== Tetradecanedioic acid ==

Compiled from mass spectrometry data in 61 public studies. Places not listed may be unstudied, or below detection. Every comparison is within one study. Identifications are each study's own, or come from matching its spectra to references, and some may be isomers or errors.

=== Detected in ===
blood plasma (Homo sapiens)	14 studies
blood serum (Mus musculus)	9 studies
blood serum (Homo sapiens)	6 studies
feces (Homo sapiens)	5 studies
blood plasma (Mus musculus)	5 studies
cecal contents (Mus musculus)	4 studies
feces (microbial community with Homo sapiens)	3 studies
skeletal muscle (Mus musculus)	2 studies
feces (Mus musculus)	2 studies
colon contents (Mus musculus)	2 studies
head (Drosophila melanogaster)	1 study
cultured cells (Eggerthella lenta)	1 study
fruit (Eriobotrya japonica)	1 study
cultured cells (Fusobacterium nucleatum)	1 study
blood serum (Homo sapiens with Plasmodium falciparum)	1 study
liver (Homo sapiens)	1 study
intestinal lumen (Homo sapiens)	1 study
stool (Homo sapiens)	1 study
thyroid (Homo sapiens)	1 study
red blood cells (Homo sapiens)	1 study
liver (Macaca fascicularis)	1 study
blood serum (Macaca fascicularis)	1 study
hepatic portal vein serum (Macaca fascicularis)	1 study
lung (Mus musculus)	1 study
cecal contents (Mus musculus with Clostridioides difficile)	1 study
blood plasma (Mus musculus with Plasmodium chabaudi)	1 study
hippocampus (Mus musculus)	1 study
hypothalamus (Mus musculus)	1 study
medulla (Mus musculus)	1 study
midbrain (Mus musculus)	1 study
olfactory bulb (Mus musculus)	1 study
pons (Mus musculus)	1 study
thalamus (Mus musculus)	1 study
basal ganglia (Mus musculus)	1 study
stomach contents (Mus musculus)	1 study
proximal small intestine contents (Mus musculus)	1 study
mid small intestine contents (Mus musculus)	1 study
distal small intestine contents (Mus musculus)	1 study
rumen fluid (Ovis aries)	1 study
fruit (Prunus armeniaca)	1 study
heart (Rattus norvegicus)	1 study
blood plasma (Rattus norvegicus)	1 study
blood plasma (Sorex araneus)	1 study
stool culture (microbial community)	1 study

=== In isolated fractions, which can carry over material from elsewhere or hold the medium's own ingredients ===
egg, polar extract (Apis mellifera)	1 study

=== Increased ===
long-chain triglyceride ketogenic diet vs control diet, in plasma of mice bearing A375 human melanoma xenografts: 1.9x (n=11)
LCT-MCT ketogenic diet vs control diet, in plasma of mice bearing WM3000 human melanoma xenografts: 2.9x (n=12)
long-chain triglyceride ketogenic diet vs control diet, in plasma of mice bearing WM3311 human melanoma xenografts: 2.7x (n=10)
LCT-MCT ketogenic diet vs control diet, in plasma of mice bearing WM3311 human melanoma xenografts: 2.5x (n=10); this study has 2 more such comparisons
low-fiber purified diet vs chow, both with anti-PD-1, in serum of female C57BL/6J mice bearing subcutaneous tumors: 3.1x (n=8)
30 h after C. difficile challenge vs before challenge, in cecal content of cefoperazone-treated adult C57BL/6 mice: 1.8x (n=7)
high-fat high-sugar diet vs chow diet control, in liver of aged male cynomolgus macaques: 6.1x (n=3)

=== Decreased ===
amoxicillin vs vehicle, in luminal contents of the cecum of C57BL/6 mice: 3.3x (n=6)
16 weeks vs 3 weeks old, in cerebral cortex of male and female C57BL/6NCrl mice: 1.5x (n=16)
amoxicillin vs vehicle, in luminal contents of the colon of C57BL/6 mice: 2.1x (n=5)
Altered Schaedler Flora colonization vs germ-free, in feces of adult C57BL/6 mice: 1.5x (n=7)
specific-pathogen-free microbiota vs germ-free, in feces of adult C57BL/6 mice: 1.7x (n=6)